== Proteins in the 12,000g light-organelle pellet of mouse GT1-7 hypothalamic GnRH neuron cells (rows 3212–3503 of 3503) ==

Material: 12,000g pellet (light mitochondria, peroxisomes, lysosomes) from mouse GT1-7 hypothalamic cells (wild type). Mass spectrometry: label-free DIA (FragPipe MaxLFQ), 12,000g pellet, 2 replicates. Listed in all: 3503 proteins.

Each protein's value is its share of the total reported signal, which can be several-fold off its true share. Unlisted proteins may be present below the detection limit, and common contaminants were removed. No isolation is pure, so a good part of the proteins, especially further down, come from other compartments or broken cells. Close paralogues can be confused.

Rank	Gene name	Amount (ppm)	Detected in
3212	Prmt3	9.8	1/2
3213	Babam2	9.8	1/2
3214	Cluh	9.7	1/2
3215	Haus8	9.7	1/2
3216	Spice1	9.6	1/2
3217	Coq8b	9.6	2/2
3218	Bmpr2	9.6	1/2
3219	Cul2	9.5	1/2
3220	Rprd1b	9.4	1/2
3221	Arrb1	9.4	1/2
3222	Hsdl1	9.4	1/2
3223	Tfcp2	9.4	1/2
3224	Dnaaf5	9.4	1/2
3225	Vsig10	9.4	1/2
3226	Gabpa	9.3	1/2
3227	Pds5a	9.3	1/2
3228	Fv1	9.3	1/2
3229	Aida	9.2	1/2
3230	Aacs	9.2	1/2
3231	Kif13a	9.2	1/2
3232	Vps26c	9.1	1/2
3233	Arrb2	9.1	1/2
3234	Parp2	9.1	2/2
3235	Cyth3	9.1	1/2
3236	Nup188	9.1	1/2
3237	Bcam	9	1/2
3238	Smchd1	9	1/2
3239	Tulp3	8.9	1/2
3240	Zpr1	8.9	1/2
3241	Prkar1b	8.9	2/2
3242	Fen1	8.9	1/2
3243	Ddi2	8.9	1/2
3244	Pcbp3	8.9	1/2
3245	Mex3b	8.8	1/2
3246	Psmb9	8.8	1/2
3247	Dcaf1	8.7	2/2
3248	Srxn1	8.7	1/2
3249	Dpy30	8.7	1/2
3250	Pxdn	8.7	1/2
3251	Rmdn1	8.7	2/2
3252	Ccs	8.6	1/2
3253	Usp8	8.5	1/2
3254	Parp3	8.5	1/2
3255	Abraxas2	8.5	1/2
3256	Drap1	8.4	2/2
3257	Rrm1	8.4	1/2
3258	Gramd1a	8.4	1/2
3259	Nek9	8.3	1/2
3260	Dcp1a	8.3	1/2
3261	Ptpmt1	8.3	1/2
3262	Akr1a1	8.2	1/2
3263	Plcd3	8.2	1/2
3264	Ppp6r3	8.2	1/2
3265	Dgke	8.1	1/2
3266	Papss1	8	1/2
3267	Ufm1	8	1/2
3268	Ubl7	8	1/2
3269	Mrto4	8	1/2
3270	Fig4	8	1/2
3271	Vps52	8	1/2
3272	Pxn	7.9	1/2
3273	Txnrd1	7.9	1/2
3274	Glb1	7.8	1/2
3275	Rprd1a	7.8	1/2
3276	Rnf149	7.8	2/2
3277	Tmem260	7.8	1/2
3278	Ctsz	7.7	1/2
3279	Sorl1	7.7	2/2
3280	Tsr1	7.7	1/2
3281	Bag5	7.5	1/2
3282	Pet100	7.5	1/2
3283	Dusp3	7.5	1/2
3284	Tkfc	7.4	1/2
3285	Atp2c1	7.4	1/2
3286	Parp9	7.4	1/2
3287	Snrnp40	7.4	1/2
3288	Ttc28	7.4	1/2
3289	Ppp4c	7.3	1/2
3290	Heatr3	7.2	1/2
3291	Cwc27	7.2	1/2
3292	Nedd4l	7.1	1/2
3293	Rnf214	7.1	1/2
3294	Dock1	7.1	1/2
3295	Nmi	6.9	1/2
3296	Relch	6.9	1/2
3297	Rab11fip1	6.9	2/2
3298	Arhgef10	6.9	1/2
3299	Pus7	6.8	1/2
3300	Morf4l1	6.8	1/2
3301	Son	6.8	1/2
3302	Trip12	6.8	1/2
3303	Stard7	6.8	1/2
3304	Nudcd3	6.7	1/2
3305	Usp39	6.7	1/2
3306	Cnnm3	6.7	1/2
3307	Prpf6	6.6	1/2
3308	Xpnpep1	6.6	1/2
3309	Ankrd27	6.5	2/2
3310	H2-Q10	6.5	1/2
3311	Galnt17	6.5	1/2
3312	Grk2	6.5	2/2
3313	Nrp2	6.4	1/2
3314	Pes1	6.4	2/2
3315	Anapc5	6.4	1/2
3316	Urod	6.3	1/2
3317	Dtd1	6.3	1/2
3318	Blvra	6.3	1/2
3319	Acap2	6.3	1/2
3320	Tecpr1	6.2	1/2
3321	Kat7	6.2	1/2
3322	Acin1	6.2	1/2
3323	Ppp4r2	6.2	1/2
3324	Stk16	6.2	1/2
3325	Trappc2l	6.2	1/2
3326	Pnp	6.2	1/2
3327	Wrnip1	6.1	1/2
3328	Chordc1	6.1	1/2
3329	Mvb12a	6.1	1/2
3330	Zfp2	6.1	1/2
3331	Nt5c3b	6	1/2
3332	Trim32	6	1/2
3333	Nit2	6	1/2
3334	Ddx47	6	1/2
3335	Bysl	5.9	1/2
3336	Nek7	5.9	1/2
3337	Prmt5	5.9	1/2
3338	Cdca3	5.9	1/2
3339	Iws1	5.9	1/2
3340	Ppm1e	5.9	1/2
3341	Atp6v0c	5.9	1/2
3342	Fbxo2	5.9	1/2
3343	Dnajc16	5.9	1/2
3344	Raf1	5.8	1/2
3345	Reps2	5.8	1/2
3346	Adgrg1	5.8	1/2
3347	Sipa1	5.7	1/2
3348	Tln2	5.7	1/2
3349	Cdc42bpb	5.7	1/2
3350	Agpat3	5.7	1/2
3351	Ntmt1	5.7	1/2
3352	Nck2	5.7	1/2
3353	Atg101	5.7	1/2
3354	Polr2a	5.7	1/2
3355	Dennd2a	5.7	1/2
3356	Hip1r	5.6	1/2
3357	Hspbp1	5.6	1/2
3358	Erap1	5.6	1/2
3359	Zfr	5.6	1/2
3360	Mepce	5.6	1/2
3361	Mars2	5.5	1/2
3362	Als2	5.5	1/2
3363	Tmem176b	5.4	2/2
3364	Ciao1	5.4	1/2
3365	Commd8	5.4	1/2
3366	Ik	5.4	1/2
3367	Ppil2	5.2	1/2
3368	Washc3	5.2	1/2
3369	Cpsf6	5.1	1/2
3370	Pdpk1	5.1	1/2
3371	Mob1a	5	1/2
3372	Myo9b	5	1/2
3373	Efnb2	5	1/2
3374	Ddx42	4.8	1/2
3375	Ifrd1	4.8	1/2
3376	Thumpd1	4.8	1/2
3377	Wdr90	4.8	1/2
3378	Hspa2	4.8	1/2
3379	Pak1	4.8	1/2
3380	Atg4b	4.7	1/2
3381	Rbm42	4.7	1/2
3382	Eef1e1	4.7	1/2
3383	Paf1	4.7	1/2
3384	Wipf2	4.7	1/2
3385	Mvb12b	4.6	1/2
3386	Rbsn	4.6	1/2
3387	Tp53bp2	4.6	1/2
3388	Tnpo3	4.6	1/2
3389	Efna1	4.5	1/2
3390	Haus1	4.5	1/2
3391	Toe1	4.5	2/2
3392	Rrp12	4.5	1/2
3393	Wdr26	4.4	1/2
3394	Tpx2	4.4	1/2
3395	Efcab14	4.4	1/2
3396	Uba3	4.4	1/2
3397	Mtrex	4.4	1/2
3398	Carhsp1	4.4	1/2
3399	Xpo7	4.3	1/2
3400	Rufy3	4.3	1/2
3401	Nutf2	4.3	1/2
3402	Bcr	4.3	1/2
3403	Epn1	4.3	1/2
3404	Dcps	4.2	1/2
3405	Ubxn6	4.2	1/2
3406	Aplp1	4.1	1/2
3407	Wdr6	4.1	1/2
3408	Ppp2r2a	4	1/2
3409	H3-5	3.9	2/2
3410	B3galt6	3.9	1/2
3411	Wdr45	3.8	1/2
3412	Fahd1	3.8	1/2
3413	Tacc3	3.8	1/2
3414	Rap2a	3.8	1/2
3415	Rbm10	3.8	1/2
3416	Xaf1	3.7	1/2
3417	Tmem120b	3.7	1/2
3418	Ptcd1	3.7	1/2
3419	Srsf4	3.6	1/2
3420	Lmcd1	3.5	1/2
3421	Irgq	3.5	1/2
3422	Osbpl10	3.4	1/2
3423	Wdr41	3.4	1/2
3424	Irf3	3.3	1/2
3425	Myg1	3.3	1/2
3426	Fhip2a	3.3	1/2
3427	Miga2	3.2	1/2
3428	Fbxo30	3.2	1/2
3429	Uhrf1	3.2	1/2
3430	Gtpbp8	3.1	1/2
3431	Efl1	3.1	1/2
3432	Cacnb3	3.1	1/2
3433	Cdc73	3	1/2
3434	Cpsf2	3	1/2
3435	Tfip11	3	1/2
3436	Endog	3	1/2
3437	Gtf3c5	3	1/2
3438	Mta3	2.9	1/2
3439	Usp46	2.9	1/2
3440	Ift22	2.9	1/2
3441	Bola2	2.9	1/2
3442	Pard3b	2.9	1/2
3443	Sh3bp1	2.8	1/2
3444	Arpc1a	2.8	1/2
3445	Ift140	2.8	1/2
3446	Nrdc	2.8	1/2
3447	Gnaz	2.8	1/2
3448	Diaph2	2.7	1/2
3449	Man2c1	2.7	1/2
3450	Elp2	2.7	1/2
3451	Gpd1l	2.7	1/2
3452	Glyr1	2.7	1/2
3453	Parl	2.7	1/2
3454	Pikfyve	2.6	1/2
3455	Sbf1	2.6	1/2
3456	Rin1	2.6	1/2
3457	Arl13b	2.5	1/2
3458	Bdh1	2.4	1/2
3459	Trim26	2.3	1/2
3460	Rnaset2a	2.3	1/2
3461	Steep1	2.3	1/2
3462	Wapl	2.2	1/2
3463	Mt3	2.2	1/2
3464	Aldh6a1	2.1	1/2
3465	Chmp7	2.1	1/2
3466	Mad1l1	2.1	1/2
3467	Med15	2.1	1/2
3468	Spg11	2	1/2
3469	Ulk1	2	1/2
3470	Elp3	2	1/2
3471	Nop9	2	1/2
3472	Gripap1	2	1/2
3473	Samd4b	1.9	1/2
3474	Ddr2	1.9	1/2
3475	Kiaa0319l	1.9	1/2
3476	Brat1	1.8	1/2
3477	Eed	1.8	1/2
3478	Tprkb	1.8	1/2
3479	Rbm19	1.8	1/2
3480	H2bc3	1.8	1/2
3481	Gss	1.7	1/2
3482	Tsc1	1.7	1/2
3483	Sephs1	1.6	1/2
3484	Plxna4	1.5	1/2
3485	Aars2	1.5	1/2
3486	Nucb2	1.5	1/2
3487	Utp18	1.5	1/2
3488	Prpsap2	1.5	1/2
3489	Kif15	1.5	1/2
3490	Tbc1d4	1.4	1/2
3491	Haus4	1.4	1/2
3492	Nudt16l1	1.3	1/2
3493	Naa40	1.3	1/2
3494	Sub1	1.3	1/2
3495	Rcc1	1.2	1/2
3496	Traf2	0.99	1/2
3497	Cstf3	0.93	1/2
3498	Mbd3	0.86	1/2
3499	Unc5b	0.67	1/2
3500	Map3k7	0.61	1/2
3501	Metap1d	0.37	1/2
3502	Top2b	0.35	1/2
3503	Lrrc75a	0.31	1/2